LOC100858647 Uncharacterized protein in Gallus gallus

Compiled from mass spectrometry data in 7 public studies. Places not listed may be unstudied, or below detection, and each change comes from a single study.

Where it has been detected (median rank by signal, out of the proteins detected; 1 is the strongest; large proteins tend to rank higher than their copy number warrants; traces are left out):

blood plasma	no. 44 of 410 (2 studies, 15 to 72)
egg yolk	no. 35 of 110 (1 study)
liver	no. 720 of 5300 (1 study)
bursa of Fabricius (Gallus gallus with Reticuloendotheliosis virus)	no. 930 of 5600 (1 study)
breast muscle	no. 500 of 1300 (1 study)

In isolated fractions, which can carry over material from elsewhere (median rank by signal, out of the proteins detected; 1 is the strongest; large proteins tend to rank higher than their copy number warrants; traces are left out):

egg yolk, extracellular vesicles	no. 100 of 490 (1 study)